Mus musculus Clec16a – Protein CLEC16A [Q80U30]

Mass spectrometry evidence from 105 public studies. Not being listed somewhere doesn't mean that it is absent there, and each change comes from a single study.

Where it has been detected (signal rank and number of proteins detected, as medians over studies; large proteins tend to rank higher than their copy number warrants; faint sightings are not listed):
  Hoxb8-derived macrophages: #930 of 4300 (1 study)
  spinal cord stem cell cultures: #1300 of 7700 (1 study)
  IMG microglial cells: #1500 of 8300 (1 study)
  cardiac outflow tract: #1800 of 6200 (1 study)
  hippocampal CA pyramidal cell layer: #1500 of 3800 (1 study)
  MEF cells: #1800 of 5100 (1 study)
  bone marrow: #2200 of 7600 (2 studies, 470 to 4000)
  mini-oocytes: #2000 of 6000 (1 study)
  naive CD8+ T cells: #1700 of 4300 (1 study)
  RAW264.7 cells (Mus musculus with Streptococcus suis): #1500 of 2800 (1 study)
  midbrain: #2000 of 5100 (1 study)
  subcutaneous white adipose tissue: #2200 of 5900 (2 studies, 640 to 3800)
  T cells: #2500 of 7400 (1 study)
  subcutaneous adipose tissue: #2900 of 8700 (1 study)
  visceral adipose tissue: #3100 of 8700 (1 study)
  hippocampus: #2400 of 5100 (12 studies, middle half 1800 to 3900)
  podocytes: #2000 of 3500 (1 study)
  blood basophils: #2000 of 3700 (1 study)
  spinal cord macrophages: #3200 of 8400 (1 study)
  cerebral cortex: #3000 of 6700 (6 studies, 1400 to 3600)
  forebrain: #3400 of 7600 (1 study)
  Ba/F3 cells: #3000 of 5700 (1 study)
  glomerular endothelial cells: #2500 of 4000 (1 study)
  thalamus: #3800 of 8800 (1 study)
  primary neurons: #3900 of 9200 (1 study)
  prefrontal cortex: #2900 of 5100 (3 studies, 2300 to 3900)
  natural killer cells: #2800 of 4600 (1 study)
  gonadal adipose tissue: #3300 of 6400 (1 study)
  lung: #3300 of 6400 (4 studies, 2300 to 5000)
  activated splenocytes: #2900 of 5000 (1 study)
  brown adipose tissue: #3400 of 6600 (2 studies, 3200 to 3500)
  striatum: #3300 of 6500 (5 studies, 2000 to 4200)
  NSC-34 cells: #3300 of 6300 (1 study)
  brain: #3300 of 6300 (18 studies, middle half 2600 to 4100)
  microglia: #3900 of 8500 (2 studies, 3100 to 4700)
  cortical neurons: #3800 of 7700 (2 studies, 2600 to 5000)
  retina: #3000 of 4800 (3 studies, 1800 to 3400)
  cytotoxic T cells: #3700 of 6800 (2 studies, 3500 to 3800)
  NIH-3T3 cells: #3700 of 6800 (1 study)
  epididymal white adipose tissue: #3000 of 4400 (1 study)
  kidney: #4700 of 11000 (1 study)
  glomeruli: #4600 of 9700 (1 study)
  stomach: #4000 of 7100 (1 study)
  neural retina: #3800 of 6200 (2 studies, 3200 to 4400)
  liver: #4000 of 7000 (7 studies, 860 to 4800)
  N9 microglia: #3800 of 6300 (1 study)
  cortical astrocytes: #3900 of 6500 (1 study)
  lung tumor: #3700 of 5500 (1 study)
  spleen B cells: #3700 of 5300 (1 study)
  spleen: #4100 of 6600 (1 study)
  embryonic fibroblasts: #4600 of 7700 (1 study)
  large intestine: #4400 of 7300 (1 study)
  kidney glomerulus: #5000 of 8800 (1 study)
  pancreatic islets: #5000 of 8500 (2 studies, 4900 to 5100)
  BV-2 cells: #5000 of 8100 (1 study)
  cerebellum: #4700 of 6800 (2 studies, 4400 to 4900)
  ovary: #5200 of 7900 (1 study)
  testis: #5500 of 8400 (1 study)

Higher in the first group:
  LPS and IL-4 (24 h) vs naive [CD19+ B cells sorted from lymph nodes of adult C57BL/6 mice]: 1.7x (n=3)

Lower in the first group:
  anti-IgM + anti-CD40 (40 h) vs naive [B cells purified from lymph nodes of adult C57BL/6 mice]: 2.6x (n=3)
  CGI-58 ASO vs control ASO, both on CDAHFD [liver of mice fed a choline-deficient, L-amino acid-defined, high-fat diet]: 1.6x (n=6)
  IgE and IL-33 vs untreated [cultured primary mouse mast cells]: 1.9x (n=4)
  IL-4 and IL-33 vs untreated [cultured primary mouse mast cells]: 1.9x (n=4)
  IgE, IL-4 and IL-33 vs untreated [cultured primary mouse mast cells]: 1.9x (n=4)

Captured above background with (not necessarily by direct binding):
  PSD-targeted TurboID vs no TurboID [streptavidin pull-downs from somatosensory cortex of Sim1-Cre mice (layer 5 PT neurons)]: quantified only in Sim1 PSD (n=2)

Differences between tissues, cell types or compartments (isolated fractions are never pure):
  kidney vs brain [Mus musculus]: 1.6x lower (n=2)
  kidney vs liver, ZT7 [Mus musculus nuclear extract]: 1.6x lower (n=3)
  liver vs brain [Mus musculus]: 1.4x lower (n=2)

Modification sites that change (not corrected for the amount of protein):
  S406 phosphorylation (Q80U30): dexamethasone vs untreated, both insulin-stimulated [mouse 3T3-L1 adipocytes differentiated in culture]: 1.8x lower (n=4)
  S406 phosphorylation (Q80U30): dexamethasone vs untreated, both unstimulated [mouse 3T3-L1 adipocytes differentiated in culture]: 1.6x lower (n=4)
  S406 phosphorylation (Q80U30): TNF vs untreated, both unstimulated [mouse 3T3-L1 adipocytes differentiated in culture]: 2.2x lower (n=4)
  S406 phosphorylation (Q80U30): Fgfr2 lacking exon 18 vs full-length Fgfr2 [mouse NMuMG mammary epithelial cells stably expressing the indicated construct]: quantified only in Fgfr2-FL (n=4)